# Rattus norvegicus Ttl – Tubulin--tyrosine ligase [G3V8C8]

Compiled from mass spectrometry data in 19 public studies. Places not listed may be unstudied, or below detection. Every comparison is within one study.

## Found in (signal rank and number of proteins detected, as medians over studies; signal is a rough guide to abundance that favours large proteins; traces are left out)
- spinal cord; no. 2200 of 5500 (4 studies, 340 to 3300)
- cultured neuronal cells; no. 2400 of 6300 (1 study)
- trigeminal ganglion; no. 2200 of 4800 (1 study)
- PC12 cells; no. 1800 of 2900 (2 studies, 1200 to 2500)
- frontal cortex; no. 2300 of 4800 (1 study)
- INS-1E cells; no. 4000 of 10000 (1 study)
- cortical neurons; no. 2800 of 4700 (1 study)
- brain; no. 3200 of 5700 (2 studies, 2100 to 4200)
- neurointermediate lobe of pituitary; no. 4100 of 7800 (1 study)
- hippocampus; no. 4400 of 8500 (2 studies, 3300 to 5500)
- heart; no. 4000 of 6500 (2 studies, 3900 to 4000)

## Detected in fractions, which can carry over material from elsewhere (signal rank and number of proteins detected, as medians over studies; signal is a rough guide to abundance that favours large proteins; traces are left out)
- INS-1E cells, cytoplasm; no. 1800 of 6800 (1 study)

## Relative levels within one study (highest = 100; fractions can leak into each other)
- fractions of INS-1E cells: cytoplasm 100, whole 29, membranes 2

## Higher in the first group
- membrane-enriched fraction of rat L6 myoblast cell line differentiated into myotubes | 7-day myotubes vs undifferentiated myoblasts | 1.4-fold (n=3)

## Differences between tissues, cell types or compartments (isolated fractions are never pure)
- Rattus norvegicus INS-1E cells | cytoplasm vs total lysate | 2.5-fold higher (n=3)
- Rattus norvegicus INS-1E cells | membrane fraction vs total lysate | 20-fold lower (n=3)